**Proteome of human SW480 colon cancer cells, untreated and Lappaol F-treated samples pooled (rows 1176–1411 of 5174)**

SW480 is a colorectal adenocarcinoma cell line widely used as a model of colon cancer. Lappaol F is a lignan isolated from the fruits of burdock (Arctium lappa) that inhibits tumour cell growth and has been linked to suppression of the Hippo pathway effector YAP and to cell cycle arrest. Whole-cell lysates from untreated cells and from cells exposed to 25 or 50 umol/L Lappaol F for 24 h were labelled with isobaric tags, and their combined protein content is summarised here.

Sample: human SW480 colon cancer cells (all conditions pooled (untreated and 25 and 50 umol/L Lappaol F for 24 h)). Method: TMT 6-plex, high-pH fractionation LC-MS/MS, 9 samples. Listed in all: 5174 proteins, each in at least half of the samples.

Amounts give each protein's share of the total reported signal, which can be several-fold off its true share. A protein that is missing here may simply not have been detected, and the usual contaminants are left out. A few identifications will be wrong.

| Gene | Protein name | Share (ppm) | Detected in |
| --- | --- | --- | --- |
| PPP2R2A | Serine/threonine-protein phosphatase 2A 55 kDa regulatory subunit B alpha isoform | 230 | 9/9 |
| ACTL6A | Actin-like protein 6A | 230 | 9/9 |
| NOP16 | Nucleolar protein 16 | 230 | 9/9 |
| CDC73 | Parafibromin | 230 | 9/9 |
| CCAR1 | Cell division cycle and apoptosis regulator protein 1 | 230 | 9/9 |
| BSG | Basigin | 230 | 9/9 |
| JPT2 | Jupiter microtubule associated homolog 2 | 230 | 9/9 |
| CSNK2A1/CSNK2A3 | Casein kinase II subunit alpha | 230 | 9/9 |
| NIT2 | Omega-amidase NIT2 | 230 | 9/9 |
| NAP1L4 | Nucleosome assembly protein 1-like 4 | 230 | 9/9 |
| FXR2 | RNA-binding protein FXR2 | 230 | 9/9 |
| SAP18 | Histone deacetylase complex subunit SAP18 | 230 | 9/9 |
| HDAC1 | Histone deacetylase 1 | 230 | 9/9 |
| NOC2L | Nucleolar complex protein 2 homolog | 220 | 9/9 |
| PDHA1 | Pyruvate dehydrogenase E1 component subunit alpha, somatic form, mitochondrial | 220 | 9/9 |
| AKR7A2 | Aflatoxin B1 aldehyde reductase member 2 | 220 | 9/9 |
| IDH2 | Isocitrate dehydrogenase [NADP], mitochondrial | 220 | 9/9 |
| RBBP7 | Histone-binding protein RBBP7 | 220 | 9/9 |
| PRPF19 | Pre-mRNA-processing factor 19 | 220 | 9/9 |
| DFFA | DNA fragmentation factor subunit alpha | 220 | 9/9 |
| PCK2 | Phosphoenolpyruvate carboxykinase [GTP], mitochondrial | 220 | 9/9 |
| CCDC124 | Coiled-coil domain-containing protein 124 | 220 | 9/9 |
| SNRPA1 | U2 small nuclear ribonucleoprotein A' | 220 | 9/9 |
| DUT | Deoxyuridine 5'-triphosphate nucleotidohydrolase, mitochondrial | 220 | 9/9 |
| ROCK1 | Rho-associated protein kinase 1 | 220 | 9/9 |
| DIDO1 | Death-inducer obliterator 1 | 220 | 9/9 |
| RPS15 | Small ribosomal subunit protein uS19 | 220 | 9/9 |
| CPSF1 | Cleavage and polyadenylation specificity factor subunit 1 | 220 | 9/9 |
| MRPL11 | Large ribosomal subunit protein uL11m | 220 | 9/9 |
| DDOST | Dolichyl-diphosphooligosaccharide--protein glycosyltransferase 48 kDa subunit | 220 | 9/9 |
| ADRM1 | Proteasomal ubiquitin receptor ADRM1 | 220 | 9/9 |
| UFM1 | Ubiquitin-fold modifier 1 | 220 | 9/9 |
| BLMH | Bleomycin hydrolase | 220 | 9/9 |
| NIBAN2 | Protein Niban 2 | 220 | 9/9 |
| RPS27/RPS27L | Small ribosomal subunit protein eS27 | 220 | 9/9 |
| NDUFA9 | NADH dehydrogenase [ubiquinone] 1 alpha subcomplex subunit 9, mitochondrial | 220 | 9/9 |
| DNMBP | Dynamin-binding protein | 220 | 9/9 |
| NLRP2 | NACHT, LRR and PYD domains-containing protein 2 | 220 | 9/9 |
| ACSL5 | Long-chain-fatty-acid--CoA ligase 5 | 220 | 9/9 |
| NCOA5 | Nuclear receptor coactivator 5 | 220 | 9/9 |
| CCDC47 | PAT complex subunit CCDC47 | 220 | 9/9 |
| PTPN23 | Tyrosine-protein phosphatase non-receptor type 23 | 220 | 9/9 |
| SNRPB2 | U2 small nuclear ribonucleoprotein B'' | 220 | 9/9 |
| PSMD5 | 26S proteasome non-ATPase regulatory subunit 5 | 220 | 9/9 |
| USP11 | Ubiquitin carboxyl-terminal hydrolase 11 | 220 | 9/9 |
| LRRFIP1 | Leucine-rich repeat flightless-interacting protein 1 | 220 | 9/9 |
| S100A11 | Protein S100-A11 | 220 | 9/9 |
| ITPR3 | Inositol 1,4,5-trisphosphate-gated calcium channel ITPR3 | 220 | 9/9 |
| PCMT1 | Protein-L-isoaspartate(D-aspartate) O-methyltransferase | 220 | 9/9 |
| BAG3 | BAG family molecular chaperone regulator 3 | 220 | 9/9 |
| CD44 | CD44 antigen | 220 | 9/9 |
| SRI | Sorcin | 220 | 9/9 |
| UROD | Uroporphyrinogen decarboxylase | 220 | 9/9 |
| ACAA1 | 3-ketoacyl-CoA thiolase, peroxisomal | 220 | 9/9 |
| NXF1 | Nuclear RNA export factor 1 | 220 | 9/9 |
| SLIRP | SRA stem-loop-interacting RNA-binding protein, mitochondrial | 220 | 9/9 |
| SBDS | Ribosome maturation protein SBDS | 220 | 9/9 |
| TSN | Translin | 220 | 9/9 |
| CAPZA1 | F-actin-capping protein subunit alpha-1 | 220 | 9/9 |
| ILKAP | Integrin-linked kinase-associated serine/threonine phosphatase 2C | 220 | 9/9 |
| TMX1 | Thioredoxin-related transmembrane protein 1 | 220 | 9/9 |
| STK3 | Serine/threonine-protein kinase 3 | 220 | 9/9 |
| HPRT1 | Hypoxanthine-guanine phosphoribosyltransferase | 220 | 9/9 |
| SPAG9 | C-Jun-amino-terminal kinase-interacting protein 4 | 220 | 9/9 |
| SYMPK | Symplekin | 220 | 9/9 |
| BRIX1 | Ribosome biogenesis protein BRX1 homolog | 220 | 9/9 |
| RAE1 | mRNA export factor RAE1 | 220 | 9/9 |
| NUP54 | Nucleoporin p54 | 220 | 9/9 |
| POLD1 | DNA polymerase delta catalytic subunit | 220 | 9/9 |
| NSFL1C | NSFL1 cofactor p47 | 220 | 9/9 |
| PEPD | Xaa-Pro dipeptidase | 220 | 9/9 |
| LRPAP1 | Alpha-2-macroglobulin receptor-associated protein | 220 | 9/9 |
| ATAD2 | ATPase family AAA domain-containing protein 2 | 220 | 9/9 |
| SF3B6 | Splicing factor 3B subunit 6 | 220 | 9/9 |
| NOL6 | Nucleolar protein 6 | 210 | 9/9 |
| DNAJC3 | DnaJ homolog subfamily C member 3 | 210 | 9/9 |
| RPL35A | Large ribosomal subunit protein eL33 | 210 | 9/9 |
| GGCT | Gamma-glutamylcyclotransferase | 210 | 9/9 |
| ZFR | Zinc finger RNA-binding protein | 210 | 9/9 |
| CSTB | Cystatin-B | 210 | 9/9 |
| GOLM1 | Golgi membrane protein 1 | 210 | 9/9 |
| ANP32B | Acidic leucine-rich nuclear phosphoprotein 32 family member B | 210 | 9/9 |
| MAD1L1 | Mitotic spindle assembly checkpoint protein MAD1 | 210 | 9/9 |
| NUP188 | Nucleoporin NUP188 | 210 | 9/9 |
| PITPNA | Phosphatidylinositol transfer protein alpha isoform | 210 | 9/9 |
| TRIR | Telomerase RNA component interacting RNase | 210 | 9/9 |
| CYP51A1 | Lanosterol 14-alpha demethylase | 210 | 9/9 |
| AGO2 | Protein argonaute-2 | 210 | 9/9 |
| AP2M1 | AP-2 complex subunit mu | 210 | 9/9 |
| RPRD1B | Regulation of nuclear pre-mRNA domain-containing protein 1B | 210 | 9/9 |
| ARPC1B | Actin-related protein 2/3 complex subunit 1B | 210 | 9/9 |
| MALT1 | Mucosa-associated lymphoid tissue lymphoma translocation protein 1 | 210 | 9/9 |
| DST | Dystonin | 210 | 9/9 |
| UBAP2 | Ubiquitin-associated protein 2 | 210 | 9/9 |
| PPA2 | Inorganic pyrophosphatase 2, mitochondrial | 210 | 9/9 |
| GRWD1 | Glutamate-rich WD repeat-containing protein 1 | 210 | 9/9 |
| DDX47 | Probable ATP-dependent RNA helicase DDX47 | 210 | 9/9 |
| ATP6V0D1 | V-type proton ATPase subunit d 1 | 210 | 9/9 |
| ETF1 | Eukaryotic peptide chain release factor subunit 1 | 210 | 9/9 |
| CLASP1 | CLIP-associating protein 1 | 210 | 9/9 |
| PPFIA1 | Liprin-alpha-1 | 210 | 9/9 |
| ERLIN1 | Erlin-1 | 210 | 9/9 |
| PUM1 | Pumilio homolog 1 | 210 | 9/9 |
| FEN1 | Flap endonuclease 1 | 210 | 9/9 |
| RANBP9 | Ran-binding protein 9 | 210 | 9/9 |
| PSMD14 | 26S proteasome non-ATPase regulatory subunit 14 | 210 | 9/9 |
| VPS4B | Vacuolar protein sorting-associated protein 4B | 210 | 9/9 |
| DDI2 | Protein DDI1 homolog 2 | 210 | 9/9 |
| ATP5PB | ATP synthase peripheral stalk subunit b, mitochondrial | 210 | 9/9 |
| GYG1 | Glycogenin-1 | 210 | 9/9 |
| PPP3CA | Protein phosphatase 3 catalytic subunit alpha | 210 | 9/9 |
| SARS2 | Serine--tRNA ligase, mitochondrial | 210 | 9/9 |
| CBX8 | Chromobox protein homolog 8 | 210 | 9/9 |
| BUD31 | Protein BUD31 homolog | 210 | 9/9 |
| LAD1 | Ladinin-1 | 210 | 9/9 |
| TMF1 | TATA element modulatory factor | 210 | 9/9 |
| PSMD4 | 26S proteasome non-ATPase regulatory subunit 4 | 210 | 9/9 |
| PLS1 | Plastin-1 | 210 | 9/9 |
| HARS2 | Histidine--tRNA ligase, mitochondrial | 210 | 9/9 |
| WBP11 | WW domain-binding protein 11 | 210 | 9/9 |
| CC2D1A | Coiled-coil and C2 domain-containing protein 1A | 210 | 9/9 |
| COPS3 | COP9 signalosome complex subunit 3 | 210 | 9/9 |
| WDR36 | WD repeat-containing protein 36 | 210 | 9/9 |
| FTSJ3 | pre-rRNA 2'-O-ribose RNA methyltransferase FTSJ3 | 210 | 9/9 |
| TBRG4 | FAST kinase domain-containing protein 4 | 210 | 9/9 |
| VRK1 | Serine/threonine-protein kinase VRK1 | 210 | 9/9 |
| CWF19L1 | CWF19-like protein 1 | 210 | 9/9 |
| GTF2E2 | Transcription initiation factor IIE subunit beta | 210 | 9/9 |
| PDE12 | 2',5'-phosphodiesterase 12 | 210 | 9/9 |
| PCBP2 | Poly(rC)-binding protein 2 | 210 | 9/9 |
| ARPC2 | Actin-related protein 2/3 complex subunit 2 | 210 | 9/9 |
| NDUFAF4 | NADH dehydrogenase [ubiquinone] 1 alpha subcomplex assembly factor 4 | 210 | 9/9 |
| EHBP1L1 | EH domain-binding protein 1-like protein 1 | 210 | 9/9 |
| POLDIP3 | Polymerase delta-interacting protein 3 | 210 | 9/9 |
| SEC13 | Protein SEC13 homolog | 210 | 9/9 |
| GTF3C4 | General transcription factor 3C polypeptide 4 | 210 | 9/9 |
| BTF3 | Transcription factor BTF3 | 210 | 9/9 |
| ARFIP1 | Arfaptin-1 | 200 | 9/9 |
| HINT1 | Adenosine 5'-monophosphoramidase HINT1 | 200 | 9/9 |
| PLAA | Phospholipase A-2-activating protein | 200 | 9/9 |
| GNAI2 | Guanine nucleotide-binding protein G(i) subunit alpha-2 | 200 | 9/9 |
| UBR7 | Putative E3 ubiquitin-protein ligase UBR7 | 200 | 9/9 |
| STAG2 | Cohesin subunit SA-2 | 200 | 9/9 |
| RIF1 | Telomere-associated protein RIF1 | 200 | 9/9 |
| NUP37 | Nucleoporin Nup37 | 200 | 9/9 |
| NOB1 | RNA-binding protein NOB1 | 200 | 9/9 |
| GTF2B | Transcription initiation factor IIB | 200 | 9/9 |
| DNAJA2 | DnaJ homolog subfamily A member 2 | 200 | 9/9 |
| LARP4B | La-related protein 4B | 200 | 9/9 |
| BCCIP | BRCA2 and CDKN1A-interacting protein | 200 | 9/9 |
| SGPL1 | Sphingosine-1-phosphate lyase 1 | 200 | 9/9 |
| PPP1R9B | Neurabin-2 | 200 | 9/9 |
| LACTB2 | Endoribonuclease LACTB2 | 200 | 9/9 |
| NDUFB10 | NADH dehydrogenase [ubiquinone] 1 beta subcomplex subunit 10 | 200 | 9/9 |
| SAFB2 | Scaffold attachment factor B2 | 200 | 9/9 |
| SPTLC1 | Serine palmitoyltransferase 1 | 200 | 9/9 |
| CHTOP | Chromatin target of PRMT1 protein | 200 | 9/9 |
| HSPA14 | Heat shock 70 kDa protein 14 | 200 | 9/9 |
| PARN | Poly(A)-specific ribonuclease PARN | 200 | 9/9 |
| TUBB2A/TUBB2B | Tubulin beta-2A chain | 200 | 6/9 |
| TFIP11 | Tuftelin-interacting protein 11 | 200 | 9/9 |
| GNS | N-acetylglucosamine-6-sulfatase | 200 | 9/9 |
| SRSF11 | Serine/arginine-rich splicing factor 11 | 200 | 9/9 |
| RAB1B | Ras-related protein Rab-1B | 200 | 9/9 |
| WDR33 | pre-mRNA 3' end processing protein WDR33 | 200 | 9/9 |
| SPATS2L | SPATS2-like protein | 200 | 9/9 |
| PGM2 | Phosphopentomutase | 200 | 9/9 |
| CHCHD3 | MICOS complex subunit MIC19 | 200 | 9/9 |
| METAP1 | Methionine aminopeptidase 1 | 200 | 9/9 |
| WDR44 | WD repeat-containing protein 44 | 200 | 9/9 |
| COPS2 | COP9 signalosome complex subunit 2 | 200 | 9/9 |
| SEH1L | Nucleoporin SEH1 | 200 | 9/9 |
| RPS17 | Small ribosomal subunit protein eS17 | 200 | 9/9 |
| YLPM1 | YLP motif-containing protein 1 | 200 | 9/9 |
| YKT6 | Synaptobrevin homolog YKT6 | 200 | 9/9 |
| NDC1 | Nucleoporin NDC1 | 200 | 9/9 |
| YY1 | Transcriptional repressor protein YY1 | 200 | 9/9 |
| PGP | Glycerol-3-phosphate phosphatase | 200 | 9/9 |
| ARHGEF7 | Rho guanine nucleotide exchange factor 7 | 200 | 9/9 |
| CLIP1 | CAP-Gly domain-containing linker protein 1 | 200 | 9/9 |
| RHEB | GTP-binding protein Rheb | 200 | 9/9 |
| GNL1 | Guanine nucleotide-binding protein-like 1 | 200 | 9/9 |
| SLK | STE20-like serine/threonine-protein kinase | 200 | 9/9 |
| BAZ2A | Bromodomain adjacent to zinc finger domain protein 2A | 200 | 9/9 |
| ZPR1 | Zinc finger protein ZPR1 | 200 | 9/9 |
| AP1M1 | AP-1 complex subunit mu-1 | 200 | 9/9 |
| MVD | Diphosphomevalonate decarboxylase | 200 | 9/9 |
| VPS33B | Vacuolar protein sorting-associated protein 33B | 200 | 9/9 |
| MPHOSPH10 | U3 small nucleolar ribonucleoprotein protein MPP10 | 200 | 9/9 |
| CRLF3 | Cytokine receptor-like factor 3 | 200 | 9/9 |
| SEC16A | Protein transport protein Sec16A | 200 | 9/9 |
| PDAP1 | 28 kDa heat- and acid-stable phosphoprotein | 200 | 9/9 |
| CORO1B | Coronin-1B | 200 | 9/9 |
| GYS1 | Glycogen [starch] synthase, muscle | 200 | 9/9 |
| ZC3H15 | Zinc finger CCCH domain-containing protein 15 | 200 | 9/9 |
| KIF2A | Kinesin-like protein KIF2A | 200 | 9/9 |
| CDC40 | Pre-mRNA-processing factor 17 | 200 | 9/9 |
| SRPRB | Signal recognition particle receptor subunit beta | 200 | 9/9 |
| RFC1 | Replication factor C subunit 1 | 200 | 9/9 |
| NME2/NME2P1 | Nucleoside diphosphate kinase B | 200 | 9/9 |
| PALLD | Palladin | 200 | 9/9 |
| ARID1A | AT-rich interactive domain-containing protein 1A | 200 | 9/9 |
| PRRC1 | Protein PRRC1 | 200 | 9/9 |
| ARF1/ARF3 | ADP-ribosylation factor 1 | 190 | 9/9 |
| MRPL37 | Large ribosomal subunit protein mL37 | 190 | 9/9 |
| NKRF | NF-kappa-B-repressing factor | 190 | 9/9 |
| OTUB1 | Ubiquitin thioesterase OTUB1 | 190 | 9/9 |
| DNM1L | Dynamin-1-like protein | 190 | 9/9 |
| VTA1 | Vacuolar protein sorting-associated protein VTA1 homolog | 190 | 9/9 |
| CHMP4B | Charged multivesicular body protein 4b | 190 | 9/9 |
| CTR9 | RNA polymerase-associated protein CTR9 homolog | 190 | 9/9 |
| LYPLA1 | Acyl-protein thioesterase 1 | 190 | 9/9 |
| CRKL | Crk-like protein | 190 | 9/9 |
| ADGRE5 | Adhesion G protein-coupled receptor E5 | 190 | 9/9 |
| FHL2 | Four and a half LIM domains protein 2 | 190 | 9/9 |
| SMARCAD1 | SWI/SNF-related matrix-associated actin-dependent regulator of chromatin subfamily A containing DEAD/H box 1 | 190 | 9/9 |
| PHF5A | PHD finger-like domain-containing protein 5A | 190 | 9/9 |
| CCDC86 | Coiled-coil domain-containing protein 86 | 190 | 9/9 |
| ZNF622 | Cytoplasmic 60S subunit biogenesis factor ZNF622 | 190 | 9/9 |
| SPR | Sepiapterin reductase | 190 | 9/9 |
| SCRIB | Protein scribble homolog | 190 | 9/9 |
| TCF25 | Ribosome quality control complex subunit TCF25 | 190 | 9/9 |
| DCP1A | mRNA-decapping enzyme 1A | 190 | 9/9 |
| NDUFA10 | NADH dehydrogenase [ubiquinone] 1 alpha subcomplex subunit 10, mitochondrial | 190 | 9/9 |
| NFXL1 | NF-X1-type zinc finger protein NFXL1 | 190 | 9/9 |
| FDXR | NADPH:adrenodoxin oxidoreductase, mitochondrial | 190 | 9/9 |
| AP1B1 | AP-1 complex subunit beta-1 | 190 | 9/9 |
| SLTM | SAFB-like transcription modulator | 190 | 9/9 |
| PSME3 | Proteasome activator complex subunit 3 | 190 | 9/9 |
| RBM15 | RNA-binding protein 15 | 190 | 9/9 |
| SCYL1 | N-terminal kinase-like protein | 190 | 9/9 |
| SNU13 | NHP2-like protein 1 | 190 | 9/9 |
| SETD7 | Histone-lysine N-methyltransferase SETD7 | 190 | 9/9 |
| MRRF | Ribosome-recycling factor, mitochondrial | 190 | 9/9 |
| XRCC4 | DNA repair protein XRCC4 | 190 | 9/9 |
| CHAF1A | Chromatin assembly factor 1 subunit A | 190 | 9/9 |